Title: Rattus norvegicus Nufip1 (FMR1-interacting protein NUFIP1)

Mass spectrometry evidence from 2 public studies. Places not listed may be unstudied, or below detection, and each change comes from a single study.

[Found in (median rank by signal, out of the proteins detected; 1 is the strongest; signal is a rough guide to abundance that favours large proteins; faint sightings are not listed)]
• INS-1 cells: #2400 of 5000 (1 study)
• heart primordium: #3000 of 7200 (1 study)
• primitive heart tube: #3800 of 7100 (1 study)